Retinal lipids in diabetic db/db versus lean db/m mice (negative-ion LC-MS)

db/db mice lack a functional leptin receptor and develop obesity and type 2 diabetes, with early retinal changes used to model diabetic retinopathy. Lean heterozygous db/m mice are the controls. Retinal lipids were measured by reversed-phase LC-MS in negative ion mode.

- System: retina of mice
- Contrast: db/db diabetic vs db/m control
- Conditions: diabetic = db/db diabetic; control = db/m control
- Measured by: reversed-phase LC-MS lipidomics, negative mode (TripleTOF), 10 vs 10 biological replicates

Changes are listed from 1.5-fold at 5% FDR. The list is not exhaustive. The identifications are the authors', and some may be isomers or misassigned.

Of 368 compounds compared, 3 were higher and 12 lower in “diabetic” than in “control”.

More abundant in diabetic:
Molecule	Fold change
PE 39:1	1.7×
PE 40:9	1.6×
PS 36:4	1.5×

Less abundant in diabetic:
Name	Fold change
PA 39:6	2.7×
PA 33:0	2.4×
PA 35:1	2.3×
PE 30:0	1.8×
PE 32:1	1.8×
PE P-33:1	1.8×
PE P-38:1	1.7×
LPE 22:6	1.6×
FA 18:2	1.6×
PS 41:6	1.6×
PS 38:1	1.5×
PE P-36:2	1.5×

Few species differ and the shifts are small. Several minor odd-chain phosphatidic acids (PA 33:0, PA 35:1, PA 39:6) fall most, along with some phosphatidylethanolamines and LPE 22:6.